Svip – Small VCP/p97-interacting protein, Rattus norvegicus

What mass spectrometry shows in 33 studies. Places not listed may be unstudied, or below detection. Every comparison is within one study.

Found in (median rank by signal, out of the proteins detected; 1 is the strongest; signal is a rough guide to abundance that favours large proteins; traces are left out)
  cerebellar white matter  no. 280 of 4900 (1 study)
  trigeminal ganglion  no. 300 of 4800 (1 study)
  cerebellum molecular layer  no. 470 of 5100 (1 study)
  cerebral cortex  no. 730 of 3900 (1 study)
  blood  no. 480 of 1400 (1 study)
  medial prefrontal cortex  no. 870 of 4500 (1 study)
  spinal cord  no. 980 of 5500 (4 studies, 340 to 2000)
  brain  no. 1100 of 3300 (7 studies, 630 to 2100)
  urine  no. 1000 of 1900 (1 study)
  cortical neurons  no. 1700 of 4700 (1 study)
  hippocampus  no. 1900 of 4800 (5 studies, 820 to 4200)
  submandibular gland  no. 1900 of 4700 (1 study)
  nucleus accumbens  no. 2300 of 5900 (2 studies, 900 to 3700)
  lateral septum  no. 1900 of 3800 (1 study)
  frontal cortex  no. 2900 of 5800 (2 studies, 1900 to 3900)
  neurointermediate lobe of pituitary  no. 3700 of 7400 (2 studies, 3200 to 4200)
  heart  no. 4000 of 6500 (2 studies, 3300 to 4600)
  lung  no. 4500 of 7600 (2 studies, 3500 to 5500)
  testis  no. 3900 of 5600 (1 study)
  kidney  no. 4700 of 7600 (2 studies, 4100 to 5200)
  INS-1E cells  no. 7000 of 10000 (1 study)

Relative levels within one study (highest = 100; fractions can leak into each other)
  brain 100, testis 13, heart 9, kidney 8, down to spleen 6
  fractions of INS-1E cells: nucleus 100, membranes 18, whole 16

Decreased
  right cerebral cortex of adult rats | MCAO with 14 days reperfusion vs sham | 1.8-fold (n=4)

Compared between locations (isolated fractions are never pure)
  Rattus norvegicus | brain vs liver | quantified only in brain (n=3)
  Rattus norvegicus INS-1E cells | nucleus vs total lysate | 5.8-fold higher (n=3)
  Rattus norvegicus | liver vs brain | 17-fold lower (n=8, technical repeats)